# Right ventricular metabolites in monocrotaline rats treated with the GP130 antagonist SC144 versus vehicle

Male rats with monocrotaline-induced pulmonary arterial hypertension, which leads to right ventricular hypertrophy and failure, were treated with either vehicle or SC144. SC144 is a small-molecule antagonist of GP130, the signalling receptor subunit shared by interleukin-6 family cytokines, which is implicated in inflammatory and hypertrophic signalling. Right ventricular free walls were profiled by untargeted LC-MS in positive ion mode.

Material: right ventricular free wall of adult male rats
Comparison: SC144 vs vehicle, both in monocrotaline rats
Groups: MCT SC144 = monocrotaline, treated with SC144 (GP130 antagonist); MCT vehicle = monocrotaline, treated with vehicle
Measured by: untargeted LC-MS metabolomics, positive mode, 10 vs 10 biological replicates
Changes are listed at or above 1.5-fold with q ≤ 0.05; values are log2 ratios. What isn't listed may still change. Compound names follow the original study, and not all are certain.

Of 735 compounds tested, 103 were higher and 119 lower in “MCT SC144” than in “MCT vehicle”.

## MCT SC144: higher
Homoarginine: +2.2, 10/10 agree
S-Methylmethionine: +2.0, 10/10 agree
CAR 22:4 (tentative): +1.8, 9/10 agree
CAR 22:5 (tentative): +1.7, 10/10 agree
Indoleacrylic acid: +1.7, 10/10 agree
N6-Acetyllysine: +1.7, 10/10 agree
IMP: +1.6, 10/10 agree
2-Hydroxyoctanoic acid: +1.6, 9/10 agree
Indolepropionic acid: +1.6, 10/10 agree
CAR 18:3 (tentative): +1.5, 8/10 agree
4-Guanidinobutanoic acid: +1.5, 10/10 agree
Acetyl-CoA: +1.5, 10/10 agree
CAR 3:0: +1.4, 10/10 agree
Methylsuccinic acid: +1.4, 10/10 agree
Cysteine-glutathione disulfide: +1.4, 10/10 agree
myo-Inositol: +1.3, 10/10 agree
Anserine: +1.3, 10/10 agree
MG 22:6 (tentative): +1.3, 9/10 agree
CAR 22:0 (tentative): +1.3, 10/10 agree
CAR 18:2 (tentative): +1.3, 9/10 agree
Indole-3-carboxaldehyde: +1.3, 9/10 agree
N-Methyl-GABA: +1.3, 10/10 agree
CAR 20:3 (tentative): +1.3, 8/10 agree
Succinylcarnitine: +1.2, 10/10 agree
3'-Dephospho-acetyl-CoA: +1.2, 10/10 agree
Dihydroxyacetone phosphate: +1.2, 10/10 agree
Hydroxytrimethyllysine (tentative): +1.2, 10/10 agree
N6-Carboxymethyllysine: +1.2, 10/10 agree
FA 24:6: +1.2, 8/10 agree
PE 18:2/20:4 (tentative): +1.2, 9/10 agree
Carnosine: +1.2, 10/10 agree
CAR 4:1: +1.2, 8/10 agree
CAR 10:1: +1.1, 9/10 agree
NADH: +1.1, 9/10 agree
MG 22:6: +1.1, 9/10 agree
Fructosyllysine: +1.1, 10/10 agree
Glucose: +1.1, 10/10 agree
Serotonin: +1.0, 10/10 agree
PE 18:2_18:2 (tentative): +1.0, 9/10 agree
CAR 24:1 (tentative): +1.0, 10/10 agree
Histamine: +1.0, 10/10 agree
Glutamine: +1.0, 10/10 agree
CAR 2:0: +1.0, 10/10 agree
Linoleoylcholine (tentative): +1.0, 10/10 agree
DG 18:2_22:6 (tentative): +1.0, 10/10 agree
CAR 18:1: +1.0, 8/10 agree
Adenosine 3',5'-diphosphate: +1.0, 10/10 agree
PG 16:0_18:2: +0.9, 9/10 agree
CAR 8:0: +0.9, 8/10 agree
LPC 18:3 (tentative): +0.9, 10/10 agree
2-Phosphoglyceric acid: +0.9, 9/10 agree
N-Acetylneuraminic acid: +0.9, 10/10 agree
CAR 24:0 (tentative): +0.9, 9/10 agree
alpha-Ketoglutaramate (tentative): +0.9, 10/10 agree
CAR 6:0: +0.9, 8/10 agree
Cytosine: +0.9, 8/10 agree
2,3-Dihydroxyisovaleric acid: +0.9, 9/10 agree
2-Hydroxydecanoic acid: +0.9, 8/10 agree
Arachidonoylcholine: +0.9, 8/10 agree
5-Aminovaleric acid betaine: +0.9, 9/10 agree
Pantetheine: +0.8, 10/10 agree
PC 18:2/20:4 (tentative): +0.8, 9/10 agree
CAR 12:1: +0.8, 8/10 agree
CAR 20:4: +0.8, 10/10 agree
Ribulose 5-phosphate: +0.8, 10/10 agree
CAR 22:6 (tentative): +0.8, 10/10 agree
NAD+: +0.8, 8/10 agree
LPE 18:2 (tentative): +0.8, 9/10 agree
2-Hydroxyheptanoic acid (tentative): +0.8, 9/10 agree
CAR 18:0: +0.8, 8/10 agree
3-Phosphoglyceric acid: +0.8, 10/10 agree
CAR 3:0;DC: +0.8, 10/10 agree
CAR 16:0: +0.8, 8/10 agree
Adenine: +0.8, 10/10 agree
Ethylmalonic acid: +0.8, 10/10 agree
Methylguanidine: +0.8, 10/10 agree
Citrulline: +0.8, 10/10 agree
alpha-Tocotrienol: +0.8, 10/10 agree
DG 16:0_22:6 (tentative): +0.8, 9/10 agree
N,N,N-Trimethyl-alanylproline betaine: +0.7, 10/10 agree
Arginine: +0.7, 10/10 agree
EPA: +0.7, 8/10 agree
Lysine: +0.7, 10/10 agree
Cystathionine: +0.7, 10/10 agree
MG 20:2: +0.7, 9/10 agree
Mannose: +0.7, 10/10 agree
SM 38:1;O2 (tentative): +0.7, 10/10 agree
AMP: +0.7, 9/10 agree
PC 18:2/18:3 (tentative): +0.7, 9/10 agree
N-Acetylcarnosine: +0.7, 9/10 agree
5-Hydroxylysine: +0.7, 10/10 agree
Sebacic acid: +0.7, 9/10 agree
Palmitoyl-CoA: +0.7, 9/10 agree
Pyroglutamic acid: +0.7, 10/10 agree
SM 38:2;O2 (tentative): +0.6, 10/10 agree
ADP-ribose: +0.6, 10/10 agree
gamma-Tocopherol or beta-Tocopherol: +0.6, 10/10 agree
PC 18:2/18:2: +0.6, 9/10 agree
ADP: +0.6, 9/10 agree
Histidine: +0.6, 10/10 agree
Adenosine: +0.6, 9/10 agree
LPC 18:2: +0.6, 10/10 agree
MG 18:2: +0.6, 8/10 agree

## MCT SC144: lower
Taurodeoxycholic acid: -3.9, 10/10 agree
Ascorbic acid: -3.1, 9/10 agree
Taurocholic acid: -2.6, 10/10 agree
Pyruvic acid: -2.4, 10/10 agree
Taurohyodeoxycholic acid: -2.2, 10/10 agree
S-(1,2-Dicarboxyethyl)glutathione: -1.9, 10/10 agree
Tauromuricholic acid: -1.8, 9/10 agree
Putrescine: -1.8, 10/10 agree
3-Ureidopropionic acid: -1.7, 10/10 agree
Homostachydrine (tentative): -1.7, 10/10 agree
7-Ketodeoxycholic acid: -1.7, 10/10 agree
beta-Citrylglutamic acid: -1.7, 9/10 agree
N-Acetylaspartylglutamic acid: -1.7, 10/10 agree
Cholic acid: -1.7, 10/10 agree
Bilirubin: -1.6, 10/10 agree
dTMP: -1.6, 10/10 agree
beta-Muricholic acid: -1.6, 9/10 agree
N-Acetyl-1-methylhistidine (tentative): -1.6, 10/10 agree
Mannitol or Sorbitol: -1.5, 9/10 agree
SM 18:0;O2/22:0 (tentative): -1.5, 10/10 agree
3-Hydroxyisobutyric acid: -1.4, 10/10 agree
Cer 18:0;O2/16:0: -1.4, 10/10 agree
Glutathione: -1.4, 10/10 agree
Cysteinylglycine: -1.4, 10/10 agree
CDP: -1.4, 10/10 agree
N-Acetylphenylalanine: -1.4, 10/10 agree
UDP-glucuronic acid: -1.4, 9/10 agree
PG 18:0/18:1: -1.4, 10/10 agree
2-Hydroxyisovaleric acid: -1.3, 10/10 agree
2-Hydroxyisocaproic acid: -1.3, 10/10 agree
SM 18:2;O2/24:2 (tentative): -1.3, 10/10 agree
AICAR: -1.3, 10/10 agree
Erythronic acid (tentative): -1.3, 10/10 agree
Spermidine: -1.3, 10/10 agree
HexCer 18:1;O2/16:0: -1.2, 9/10 agree
2-Methylcitric acid or Homocitric acid: -1.2, 10/10 agree
CMP: -1.2, 10/10 agree
2-Hydroxy-3-methylvaleric acid: -1.2, 9/10 agree
1-Carboxyethyltyrosine: -1.1, 10/10 agree
1-Carboxyethylphenylalanine: -1.1, 10/10 agree
Retinol: -1.1, 10/10 agree
Dimethyl sulfone: -1.1, 10/10 agree
Glutaric acid: -1.1, 10/10 agree
Mannonic acid (tentative): -1.1, 10/10 agree
N-Acetyl-beta-alanine: -1.1, 10/10 agree
Acisoga: -1.1, 10/10 agree
N-Acetyltyrosine: -1.1, 10/10 agree
1-Carboxyethylvaline: -1.1, 10/10 agree
Lyxonic acid: -1.1, 10/10 agree
N1-Acetylspermidine or N8-Acetylspermidine: -1.1, 10/10 agree
3-Hydroxybutyric acid: -1.1, 9/10 agree
5-(Galactosylhydroxy)lysine: -1.1, 9/10 agree
N1-Methyl-2-pyridone-5-carboxamide: -1.0, 10/10 agree
3-Amino-2-piperidone: -1.0, 10/10 agree
Homocitrulline: -1.0, 9/10 agree
Phenylacetylglycine: -1.0, 9/10 agree
Thioproline: -1.0, 8/10 agree
N-Acetyl-3-methylhistidine (tentative): -1.0, 10/10 agree
1-Carboxyethylisoleucine: -1.0, 10/10 agree
5-Methyluridine: -1.0, 10/10 agree
2-Hydroxybutyric acid or 2-Hydroxyisobutyric acid: -1.0, 10/10 agree
gamma-Glutamylmethionine: -1.0, 10/10 agree
Guanine: -0.9, 10/10 agree
SM 42:3;O2 (tentative): -0.9, 9/10 agree
Galactonic acid: -0.9, 9/10 agree
dAMP: -0.9, 10/10 agree
PC 14:0/20:4 (tentative): -0.9, 9/10 agree
HexCer 18:1;O2/18:0: -0.9, 9/10 agree
DG 16:1_18:2 (tentative): -0.9, 9/10 agree
SM 18:2;O2/23:1 (tentative): -0.9, 10/10 agree
S-Methylglutathione: -0.9, 10/10 agree
Cer 18:2;O2/16:0 (tentative): -0.8, 9/10 agree
Sphinganine: -0.8, 9/10 agree
N-Acetylglucosamine 1-phosphate: -0.8, 9/10 agree
N-Acetylglucosamine 6-phosphate: -0.8, 9/10 agree
PC 16:0/16:1 (tentative): -0.8, 10/10 agree
gamma-Glutamylisoleucine (tentative): -0.8, 9/10 agree
SM 38:0;O2 (tentative): -0.8, 9/10 agree
C-Glycosyltryptophan: -0.8, 9/10 agree
Orotic acid: -0.8, 10/10 agree
Sphingosine: -0.8, 9/10 agree
CDP-choline: -0.8, 10/10 agree
Urea: -0.8, 10/10 agree
5-Methyl-2'-deoxycytidine: -0.7, 10/10 agree
Prolylhydroxyproline: -0.7, 9/10 agree
SM 36:0;O2 (tentative): -0.7, 9/10 agree
Uric acid: -0.7, 10/10 agree
Cer 35:1;O2 (tentative): -0.7, 9/10 agree
PC 14:0/16:0: -0.7, 10/10 agree
gamma-Glutamylvaline: -0.7, 8/10 agree
Formiminoglutamic acid: -0.7, 9/10 agree
UDP-N-acetylglucosamine or UDP-N-acetylgalactosamine: -0.7, 9/10 agree
4-Hydroxyphenyllactic acid: -0.7, 10/10 agree
gamma-Glutamyl-epsilon-lysine: -0.7, 9/10 agree
SM 18:0;O2/16:0 (tentative): -0.7, 9/10 agree
N-Arachidonoyltaurine: -0.7, 10/10 agree
4-Hydroxyglutamic acid: -0.7, 10/10 agree
1-Methylhistidine: -0.7, 10/10 agree
Sedoheptulose: -0.7, 9/10 agree
LPG 18:2 (tentative): -0.7, 9/10 agree
Cer 18:1;O2/16:0: -0.7, 9/10 agree
N-Acetylglucosamine or N-Acetylgalactosamine: -0.7, 9/10 agree
7-Methylguanine: -0.7, 10/10 agree
SM 18:1;O2/24:1 or SM 18:2;O2/24:0 (tentative): -0.7, 9/10 agree
Phosphoethanolamine: -0.7, 9/10 agree
4-Acetamidobutanoic acid: -0.7, 9/10 agree
SM 41:2;O2 (tentative): -0.6, 10/10 agree
Kynurenine: -0.6, 9/10 agree
N-Acetyltryptophan: -0.6, 9/10 agree
Tyrosine: -0.6, 9/10 agree
Arabitol or Xylitol: -0.6, 10/10 agree
dCMP: -0.6, 10/10 agree
Sedoheptulose 7-phosphate: -0.6, 9/10 agree
N-Acetylglucosaminylasparagine: -0.6, 10/10 agree
N-Acetylleucine: -0.6, 9/10 agree
PE 18:0/18:1: -0.6, 9/10 agree
Phenylalanine: -0.6, 10/10 agree
SM 18:2;O2/16:0 or SM 18:1;O2/16:1 (tentative): -0.6, 9/10 agree
Glucuronic acid: -0.6, 8/10 agree

Long-chain and very-long-chain acylcarnitines such as CAR 22:4, CAR 22:5 and CAR 18:3 are higher with SC144, together with acetyl-CoA and IMP. Bile acids fall sharply, including taurodeoxycholic acid, taurocholic acid, cholic acid and beta-muricholic acid, and bilirubin and glutathione are also lower. Many of these shifts move the treated ventricle back toward untreated controls, and the bile acids and bilirubin may reflect blood in the tissue rather than the muscle itself.